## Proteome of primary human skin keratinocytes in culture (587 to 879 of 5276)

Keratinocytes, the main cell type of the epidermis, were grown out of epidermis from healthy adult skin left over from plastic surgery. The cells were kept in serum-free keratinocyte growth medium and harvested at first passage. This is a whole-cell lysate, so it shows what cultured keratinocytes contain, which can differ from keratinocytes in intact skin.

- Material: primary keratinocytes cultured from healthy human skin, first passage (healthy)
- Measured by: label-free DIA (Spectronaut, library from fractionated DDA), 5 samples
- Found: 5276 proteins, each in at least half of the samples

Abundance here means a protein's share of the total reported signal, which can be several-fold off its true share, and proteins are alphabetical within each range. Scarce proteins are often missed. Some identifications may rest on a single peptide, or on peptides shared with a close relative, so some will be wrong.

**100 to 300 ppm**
{"gene": "ACADVL", "description": "Very long-chain specific acyl-CoA dehydrogenase, mitochondrial"}
{"gene": "ACAT1", "description": "Acetyl-CoA acetyltransferase, mitochondrial"}
{"gene": "ACLY", "description": "ATP-citrate synthase"}
{"gene": "ACTR1A", "description": "Alpha-centractin"}
{"gene": "AGTRAP", "description": "Type-1 angiotensin II receptor-associated protein"}
{"gene": "AK2", "description": "Adenylate kinase 2, mitochondrial"}
{"gene": "AK3", "description": "GTP:AMP phosphotransferase AK3, mitochondrial"}
{"gene": "ALDH4A1", "description": "Delta-1-pyrroline-5-carboxylate dehydrogenase, mitochondrial"}
{"gene": "ALDH7A1", "description": "Alpha-aminoadipic semialdehyde dehydrogenase"}
{"gene": "ALDOC", "description": "Fructose-bisphosphate aldolase C"}
{"gene": "ALYREF", "description": "THO complex subunit 4"}
{"gene": "ANK1", "description": "Ankyrin-1"}
{"gene": "ANP32B", "description": "Acidic leucine-rich nuclear phosphoprotein 32 family member B"}
{"gene": "ANXA11", "description": "Annexin A11"}
{"gene": "ANXA4", "description": "Annexin A4"}
{"gene": "ANXA8L1", "description": "Annexin A8-like protein 1"}
{"gene": "AP2B1", "description": "AP-2 complex subunit beta"}
{"gene": "APEX1", "description": "DNA repair nuclease/redox regulator APEX1"}
{"gene": "API5", "description": "Apoptosis inhibitor 5"}
{"gene": "APOC3", "description": "Apolipoprotein C-III"}
{"gene": "APRT", "description": "Adenine phosphoribosyltransferase"}
{"gene": "ARF1", "description": "ADP-ribosylation factor 1"}
{"gene": "ARHGDIA", "description": "Rho GDP-dissociation inhibitor 1"}
{"gene": "ARL6IP5", "description": "PRA1 family protein 3"}
{"gene": "ARPC2", "description": "Actin-related protein 2/3 complex subunit 2"}
{"gene": "ARPC5L", "description": "Actin-related protein 2/3 complex subunit 5-like protein"}
{"gene": "ATIC", "description": "Bifunctional purine biosynthesis protein ATIC"}
{"gene": "ATP1B3", "description": "Sodium/potassium-transporting ATPase subunit beta-3"}
{"gene": "ATP2B1", "description": "Plasma membrane calcium-transporting ATPase 1"}
{"gene": "ATP5PF", "description": "ATP synthase peripheral stalk subunit F6, mitochondrial"}
{"gene": "ATP6V0D1", "description": "V-type proton ATPase subunit d 1"}
{"gene": "BZW1", "description": "eIF5-mimic protein 2"}
{"gene": "C3", "description": "Complement C3"}
{"gene": "CACYBP", "description": "Calcyclin-binding protein"}
{"gene": "CALD1", "description": "Caldesmon"}
{"gene": "CAND1", "description": "Cullin-associated NEDD8-dissociated protein 1"}
{"gene": "CAPRIN1", "description": "Caprin-1"}
{"gene": "CAPZA1", "description": "F-actin-capping protein subunit alpha-1"}
{"gene": "CCAR2", "description": "Cell cycle and apoptosis regulator protein 2"}
{"gene": "CCT4", "description": "T-complex protein 1 subunit delta"}
{"gene": "CD44", "description": "CD44 antigen"}
{"gene": "CDC37", "description": "Hsp90 co-chaperone Cdc37"}
{"gene": "CFL1", "description": "Cofilin-1"}
{"gene": "CHCHD2", "description": "Coiled-coil-helix-coiled-coil-helix domain-containing protein 2"}
{"gene": "CLIC1", "description": "Chloride intracellular channel protein 1"}
{"gene": "CLIC5", "description": "Chloride intracellular channel protein 5"}
{"gene": "CNIH4", "description": "Protein cornichon homolog 4"}
{"gene": "COMT", "description": "Catechol O-methyltransferase"}
{"gene": "COPB1", "description": "Coatomer subunit beta"}
{"gene": "COPG1", "description": "Coatomer subunit gamma-1"}
{"gene": "COX6B1", "description": "Cytochrome c oxidase subunit 6B1"}
{"gene": "CTNNA2", "description": "Catenin alpha-2"}
{"gene": "CTNND1", "description": "Catenin delta-1"}
{"gene": "CTSZ", "description": "Cathepsin Z"}
{"gene": "CYFIP1", "description": "Cytoplasmic FMR1-interacting protein 1"}
{"gene": "DBI", "description": "Acyl-CoA-binding protein"}
{"gene": "DDX17", "description": "Probable ATP-dependent RNA helicase DDX17"}
{"gene": "DDX3X", "description": "ATP-dependent RNA helicase DDX3X"}
{"gene": "DDX50", "description": "ATP-dependent RNA helicase DDX50"}
{"gene": "DDX6", "description": "Probable ATP-dependent RNA helicase DDX6"}
{"gene": "DEK", "description": "Protein DEK"}
{"gene": "DGKA", "description": "Diacylglycerol kinase alpha"}
{"gene": "DHRS1", "description": "Dehydrogenase/reductase SDR family member 1"}
{"gene": "DHX15", "description": "ATP-dependent RNA helicase DHX15"}
{"gene": "DLAT", "description": "Dihydrolipoyllysine-residue acetyltransferase component of pyruvate dehydrogenase complex, mitochondrial"}
{"gene": "DLD", "description": "Dihydrolipoyl dehydrogenase, mitochondrial"}
{"gene": "DPM1", "description": "Dolichol-phosphate mannosyltransferase subunit 1"}
{"gene": "DPYSL2", "description": "Dihydropyrimidinase-related protein 2"}
{"gene": "DSG3", "description": "Desmoglein-3"}
{"gene": "DYNLRB1", "description": "Dynein light chain roadblock-type 1"}
{"gene": "EBP", "description": "3-beta-hydroxysteroid-Delta(8),Delta(7)-isomerase"}
{"gene": "ECHS1", "description": "Enoyl-CoA hydratase, mitochondrial"}
{"gene": "ECI1", "description": "Enoyl-CoA delta isomerase 1, mitochondrial"}
{"gene": "EFTUD2", "description": "116 kDa U5 small nuclear ribonucleoprotein component"}
{"gene": "EHD1", "description": "EH domain-containing protein 1"}
{"gene": "EHD4", "description": "EH domain-containing protein 4"}
{"gene": "EIF3A", "description": "Eukaryotic translation initiation factor 3 subunit A"}
{"gene": "EIF3C", "description": "Eukaryotic translation initiation factor 3 subunit C"}
{"gene": "EIF3D", "description": "Eukaryotic translation initiation factor 3 subunit D"}
{"gene": "EIF3K", "description": "Eukaryotic translation initiation factor 3 subunit K"}
{"gene": "EIF3M", "description": "Eukaryotic translation initiation factor 3 subunit M"}
{"gene": "EIF4A1", "description": "Eukaryotic initiation factor 4A-I"}
{"gene": "EIF4G1", "description": "Eukaryotic translation initiation factor 4 gamma 1"}
{"gene": "EIF4H", "description": "Eukaryotic translation initiation factor 4H"}
{"gene": "EIF6", "description": "Eukaryotic translation initiation factor 6"}
{"gene": "ELAVL1", "description": "ELAV-like protein 1"}
{"gene": "ENDOD1", "description": "Endonuclease domain-containing 1 protein"}
{"gene": "ERLIN2", "description": "Erlin-2"}
{"gene": "ERO1A", "description": "ERO1-like protein alpha"}
{"gene": "ERP29", "description": "Endoplasmic reticulum resident protein 29"}
{"gene": "ESYT1", "description": "Extended synaptotagmin-1"}
{"gene": "FAM3C", "description": "Protein FAM3C"}
{"gene": "FAM83A", "description": "Protein FAM83A"}
{"gene": "FBL", "description": "rRNA 2'-O-methyltransferase fibrillarin"}
{"gene": "FH", "description": "Fumarate hydratase, mitochondrial"}
{"gene": "FKBP4", "description": "Peptidyl-prolyl cis-trans isomerase FKBP4"}
{"gene": "FMC1", "description": "Protein FMC1 homolog"}
{"gene": "FTH1", "description": "Ferritin heavy chain"}
{"gene": "GDI1", "description": "Rab GDP dissociation inhibitor alpha"}
{"gene": "GEMIN2", "description": "Gem-associated protein 2"}
{"gene": "GLRX3", "description": "Glutaredoxin-3"}
{"gene": "GLS", "description": "Glutaminase kidney isoform, mitochondrial"}
{"gene": "GMPS", "description": "GMP synthase [glutamine-hydrolyzing]"}
{"gene": "GPI", "description": "Glucose-6-phosphate isomerase"}
{"gene": "GRPEL1", "description": "GrpE protein homolog 1, mitochondrial"}
{"gene": "H1-0", "description": "Histone H1.0"}
{"gene": "H1-10", "description": "Histone H1.10"}
{"gene": "HADH", "description": "Hydroxyacyl-coenzyme A dehydrogenase, mitochondrial"}
{"gene": "HARS1", "description": "Histidine--tRNA ligase, cytoplasmic"}
{"gene": "HDAC2", "description": "Histone deacetylase 2"}
{"gene": "HLA-C", "description": "HLA class I histocompatibility antigen, C alpha chain"}
{"gene": "HM13", "description": "Signal peptide peptidase"}
{"gene": "HMGB2", "description": "High mobility group protein B2"}
{"gene": "HNRNPA0", "description": "Heterogeneous nuclear ribonucleoprotein A0"}
{"gene": "HNRNPF", "description": "Heterogeneous nuclear ribonucleoprotein F"}
{"gene": "HNRNPR", "description": "Heterogeneous nuclear ribonucleoprotein R"}
{"gene": "HNRNPUL2", "description": "Heterogeneous nuclear ribonucleoprotein U-like protein 2"}
{"gene": "HPRT1", "description": "Hypoxanthine-guanine phosphoribosyltransferase"}
{"gene": "HSD17B10", "description": "3-hydroxyacyl-CoA dehydrogenase type-2"}
{"gene": "HSD17B12", "description": "Very-long-chain 3-oxoacyl-CoA reductase"}
{"gene": "HSD17B4", "description": "Peroxisomal multifunctional enzyme type 2"}
{"gene": "HSP90AB2P", "description": "Putative heat shock protein HSP 90-beta 2"}
{"gene": "IARS1", "description": "Isoleucine--tRNA ligase, cytoplasmic"}
{"gene": "IDH1", "description": "Isocitrate dehydrogenase [NADP] cytoplasmic"}
{"gene": "IDH3A", "description": "Isocitrate dehydrogenase [NAD] subunit alpha, mitochondrial"}
{"gene": "IGF2BP2", "description": "Insulin-like growth factor 2 mRNA-binding protein 2"}
{"gene": "IMMT", "description": "MICOS complex subunit MIC60"}
{"gene": "INS", "description": "Insulin"}
{"gene": "IPO5", "description": "Importin-5"}
{"gene": "ITGA2", "description": "Integrin alpha-2"}
{"gene": "ITGA6", "description": "Integrin alpha-6"}
{"gene": "KIF5B", "description": "Kinesin-1 heavy chain"}
{"gene": "KIN", "description": "DNA/RNA-binding protein KIN17"}
{"gene": "KPNA6", "description": "Importin subunit alpha-7"}
{"gene": "LAMTOR4", "description": "Ragulator complex protein LAMTOR4"}
{"gene": "LARS1", "description": "Leucine--tRNA ligase, cytoplasmic"}
{"gene": "LASP1", "description": "LIM and SH3 domain protein 1"}
{"gene": "LDLR", "description": "Low-density lipoprotein receptor"}
{"gene": "LETM1", "description": "Mitochondrial proton/calcium exchanger protein"}
{"gene": "LMAN1", "description": "Protein ERGIC-53"}
{"gene": "LSM3", "description": "U6 snRNA-associated Sm-like protein LSm3"}
{"gene": "LSM5", "description": "U6 snRNA-associated Sm-like protein LSm5"}
{"gene": "LUC7L2", "description": "Putative RNA-binding protein Luc7-like 2"}
{"gene": "LYPLA1", "description": "Acyl-protein thioesterase 1"}
{"gene": "MAPK1", "description": "Mitogen-activated protein kinase 1"}
{"gene": "MAPRE1", "description": "Microtubule-associated protein RP/EB family member 1"}
{"gene": "MAT2A", "description": "S-adenosylmethionine synthase isoform type-2"}
{"gene": "MRPL10", "description": "Large ribosomal subunit protein uL10m"}
{"gene": "MSMO1", "description": "Methylsterol monooxygenase 1"}
{"gene": "MTDH", "description": "Protein LYRIC"}
{"gene": "MTERF1", "description": "Mitochondrial transcription termination factor 1"}
{"gene": "NAMPT", "description": "Nicotinamide phosphoribosyltransferase"}
{"gene": "NANS", "description": "N-acetylneuraminate-9-phosphate synthase"}
{"gene": "NAP1L4", "description": "Nucleosome assembly protein 1-like 4"}
{"gene": "NDUFA4", "description": "Cytochrome c oxidase subunit NDUFA4"}
{"gene": "NDUFB6", "description": "NADH dehydrogenase [ubiquinone] 1 beta subcomplex subunit 6"}
{"gene": "NDUFS1", "description": "NADH-ubiquinone oxidoreductase 75 kDa subunit, mitochondrial"}
{"gene": "NOLC1", "description": "Nucleolar and coiled-body phosphoprotein 1"}
{"gene": "NOMO3/NOMO2", "description": "BOS complex subunit NOMO3"}
{"gene": "NOP2", "description": "28S rRNA (cytosine(4447)-C(5))-methyltransferase"}
{"gene": "NOP58", "description": "Nucleolar protein 58"}
{"gene": "NPM3", "description": "Nucleoplasmin-3"}
{"gene": "NUCB1", "description": "Nucleobindin-1"}
{"gene": "NUDT21", "description": "Cleavage and polyadenylation specificity factor subunit 5"}
{"gene": "NUP93", "description": "Nuclear pore complex protein Nup93"}
{"gene": "NUTF2", "description": "Nuclear transport factor 2"}
{"gene": "OCIAD1", "description": "OCIA domain-containing protein 1"}
{"gene": "OGDH", "description": "2-oxoglutarate dehydrogenase complex component E1"}
{"gene": "OSTC", "description": "Oligosaccharyltransferase complex subunit OSTC"}
{"gene": "OXCT1", "description": "Succinyl-CoA:3-ketoacid coenzyme A transferase 1, mitochondrial"}
{"gene": "PAFAH1B2", "description": "Platelet-activating factor acetylhydrolase IB subunit alpha2"}
{"gene": "PAICS", "description": "Bifunctional phosphoribosylaminoimidazole carboxylase/phosphoribosylaminoimidazole succinocarboxamide synthetase"}
{"gene": "PALLD", "description": "Palladin"}
{"gene": "PARK7", "description": "Parkinson disease protein 7"}
{"gene": "PCK2", "description": "Phosphoenolpyruvate carboxykinase [GTP], mitochondrial"}
{"gene": "PCYT1A", "description": "Choline-phosphate cytidylyltransferase A"}
{"gene": "PDAP1", "description": "28 kDa heat- and acid-stable phosphoprotein"}
{"gene": "PDCD6", "description": "Programmed cell death protein 6"}
{"gene": "PDCD6IP", "description": "Programmed cell death 6-interacting protein"}
{"gene": "PEBP1", "description": "Phosphatidylethanolamine-binding protein 1"}
{"gene": "PFDN1", "description": "Prefoldin subunit 1"}
{"gene": "PFDN5", "description": "Prefoldin subunit 5"}
{"gene": "PFKP", "description": "ATP-dependent 6-phosphofructokinase, platelet type"}
{"gene": "PGRMC2", "description": "Membrane-associated progesterone receptor component 2"}
{"gene": "PHB2", "description": "Prohibitin-2"}
{"gene": "PHPT1", "description": "14 kDa phosphohistidine phosphatase"}
{"gene": "PKP1", "description": "Plakophilin-1"}
{"gene": "PLGRKT", "description": "Plasminogen receptor (KT)"}
{"gene": "PLS3", "description": "Plastin-3"}
{"gene": "PPIC", "description": "Peptidyl-prolyl cis-trans isomerase C"}
{"gene": "PPIF", "description": "Peptidyl-prolyl cis-trans isomerase F, mitochondrial"}
{"gene": "PPP1CA", "description": "Serine/threonine-protein phosphatase PP1-alpha catalytic subunit"}
{"gene": "PPP2R1A", "description": "Serine/threonine-protein phosphatase 2A 65 kDa regulatory subunit A alpha isoform"}
{"gene": "PPP2R2A", "description": "Serine/threonine-protein phosphatase 2A 55 kDa regulatory subunit B alpha isoform"}
{"gene": "PRDX2", "description": "Peroxiredoxin-2"}
{"gene": "PRNP", "description": "Major prion protein"}
{"gene": "PRXL2A", "description": "Peroxiredoxin-like 2A"}
{"gene": "PSAT1", "description": "Phosphoserine aminotransferase"}
{"gene": "PSMA7", "description": "Proteasome subunit alpha type-7"}
{"gene": "PSMB6", "description": "Proteasome subunit beta type-6"}
{"gene": "PSMC2", "description": "26S proteasome regulatory subunit 7"}
{"gene": "PSMD1", "description": "26S proteasome non-ATPase regulatory subunit 1"}
{"gene": "PSMD13", "description": "26S proteasome non-ATPase regulatory subunit 13"}
{"gene": "PSME1", "description": "Proteasome activator complex subunit 1"}
{"gene": "PYGM", "description": "Glycogen phosphorylase, muscle form"}
{"gene": "RAB13", "description": "Ras-related protein Rab-13"}
{"gene": "RAB2A", "description": "Ras-related protein Rab-2A"}
{"gene": "RAC2", "description": "Ras-related C3 botulinum toxin substrate 2"}
{"gene": "RAD23B", "description": "UV excision repair protein RAD23 homolog B"}
{"gene": "RALY", "description": "RNA-binding protein Raly"}
{"gene": "RAP1B", "description": "Ras-related protein Rap-1b"}
{"gene": "RCC2", "description": "Protein RCC2"}
{"gene": "REEP5", "description": "Receptor expression-enhancing protein 5"}
{"gene": "RNPS1", "description": "RNA-binding protein with serine-rich domain 1"}
{"gene": "RPL21", "description": "Large ribosomal subunit protein eL21"}
{"gene": "RPL23A", "description": "Large ribosomal subunit protein uL23"}
{"gene": "RPL32", "description": "Large ribosomal subunit protein eL32"}
{"gene": "RPL35", "description": "Large ribosomal subunit protein uL29"}
{"gene": "RPL35A", "description": "Large ribosomal subunit protein eL33"}
{"gene": "RPN2", "description": "Dolichyl-diphosphooligosaccharide--protein glycosyltransferase subunit 2"}
{"gene": "RPS21", "description": "Small ribosomal subunit protein eS21"}
{"gene": "RPS26", "description": "Small ribosomal subunit protein eS26"}
{"gene": "RRAS", "description": "Ras-related protein R-Ras"}
{"gene": "RRBP1", "description": "Ribosome-binding protein 1"}
{"gene": "RSL1D1", "description": "Ribosomal L1 domain-containing protein 1"}
{"gene": "RUVBL2", "description": "RuvB-like 2"}
{"gene": "SAFB", "description": "Scaffold attachment factor B1"}
{"gene": "SAP130", "description": "Histone deacetylase complex subunit SAP130"}
{"gene": "SARG", "description": "Specifically androgen-regulated gene protein"}
{"gene": "SCARB2", "description": "Lysosome membrane protein 2"}
{"gene": "SDHB", "description": "Succinate dehydrogenase [ubiquinone] iron-sulfur subunit, mitochondrial"}
{"gene": "SEC11A", "description": "Signal peptidase complex catalytic subunit SEC11A"}
{"gene": "SEC31A", "description": "Protein transport protein Sec31A"}
{"gene": "SEPTIN2", "description": "Septin-2"}
{"gene": "SEPTIN7", "description": "Septin-7"}
{"gene": "SERPINB1", "description": "Leukocyte elastase inhibitor"}
{"gene": "SERPINH1", "description": "Serpin H1"}
{"gene": "SF1", "description": "Splicing factor 1"}
{"gene": "SF3B1", "description": "Splicing factor 3B subunit 1"}
{"gene": "SH3GL1", "description": "Endophilin-A2"}
{"gene": "SKP1", "description": "S-phase kinase-associated protein 1"}
{"gene": "SLC1A5", "description": "Neutral amino acid transporter B(0)"}
{"gene": "SLC25A24", "description": "Mitochondrial adenyl nucleotide antiporter SLC25A24"}
{"gene": "SLC25A3", "description": "Solute carrier family 25 member 3"}
{"gene": "SLIRP", "description": "SRA stem-loop-interacting RNA-binding protein, mitochondrial"}
{"gene": "SNRPA", "description": "U1 small nuclear ribonucleoprotein A"}
{"gene": "SNRPA1", "description": "U2 small nuclear ribonucleoprotein A'"}
{"gene": "SNRPD1", "description": "Small nuclear ribonucleoprotein Sm D1"}
{"gene": "SNRPGP15/SNRPG", "description": "Putative small nuclear ribonucleoprotein G-like protein 15"}
{"gene": "SNU13", "description": "NHP2-like protein 1"}
{"gene": "SOD1", "description": "Superoxide dismutase [Cu-Zn]"}
{"gene": "SORL1", "description": "Sortilin-related receptor"}
{"gene": "SPCS2", "description": "Signal peptidase complex subunit 2"}
{"gene": "SPCS3", "description": "Signal peptidase complex subunit 3"}
{"gene": "SPTAN1", "description": "Spectrin alpha chain, non-erythrocytic 1"}
{"gene": "SRPRB", "description": "Signal recognition particle receptor subunit beta"}
{"gene": "SSB", "description": "Lupus La protein"}
{"gene": "SSR3", "description": "Translocon-associated protein subunit gamma"}
{"gene": "STT3A", "description": "Dolichyl-diphosphooligosaccharide--protein glycosyltransferase subunit STT3A"}
{"gene": "SUPT16H", "description": "FACT complex subunit SPT16"}
{"gene": "TAX1BP3", "description": "Tax1-binding protein 3"}
{"gene": "TBCA", "description": "Tubulin-specific chaperone A"}
{"gene": "TCOF1", "description": "Treacle protein"}
{"gene": "TIMM13", "description": "Mitochondrial import inner membrane translocase subunit Tim13"}
{"gene": "TMED10", "description": "Transmembrane emp24 domain-containing protein 10"}
{"gene": "TMEM40", "description": "Transmembrane protein 40"}
{"gene": "TMSB4X", "description": "Thymosin beta-4"}
{"gene": "TOMM40", "description": "Mitochondrial import receptor subunit TOM40 homolog"}
{"gene": "TOMM70", "description": "Mitochondrial import receptor subunit TOM70"}
{"gene": "TOR1AIP1", "description": "Torsin-1A-interacting protein 1"}
{"gene": "TPM2", "description": "Tropomyosin beta chain"}
{"gene": "TTN", "description": "Titin"}
{"gene": "TTYH1", "description": "Protein tweety homolog 1"}
{"gene": "TUBA1C", "description": "Tubulin alpha-1C chain"}
{"gene": "TXNDC17", "description": "Thioredoxin domain-containing protein 17"}
{"gene": "U2AF2", "description": "Splicing factor U2AF 65 kDa subunit"}
{"gene": "UBE2D3", "description": "Ubiquitin-conjugating enzyme E2 D3"}
{"gene": "UBE2K", "description": "Ubiquitin-conjugating enzyme E2 K"}
{"gene": "UBE2L3", "description": "Ubiquitin-conjugating enzyme E2 L3"}
{"gene": "UBE2N", "description": "Ubiquitin-conjugating enzyme E2 N"}
{"gene": "UFM1", "description": "Ubiquitin-fold modifier 1"}
{"gene": "UGP2", "description": "UTP--glucose-1-phosphate uridylyltransferase"}
{"gene": "UQCRFS1", "description": "Cytochrome b-c1 complex subunit Rieske, mitochondrial"}
{"gene": "UROD", "description": "Uroporphyrinogen decarboxylase"}
{"gene": "USP5", "description": "Ubiquitin carboxyl-terminal hydrolase 5"}
{"gene": "VAT1", "description": "Synaptic vesicle membrane protein VAT-1 homolog"}
{"gene": "VDAC3", "description": "Non-selective voltage-gated ion channel VDAC3"}
{"gene": "VMA21", "description": "Vacuolar ATPase assembly integral membrane protein VMA21"}
{"gene": "VPS26A", "description": "Vacuolar protein sorting-associated protein 26A"}
{"gene": "YARS1", "description": "Tyrosine--tRNA ligase, cytoplasmic"}
{"gene": "YWHAH", "description": "14-3-3 protein eta"}
{"gene": "ZNF185", "description": "Zinc finger protein 185"}
{"gene": "ZNF207", "description": "BUB3-interacting and GLEBS motif-containing protein ZNF207"}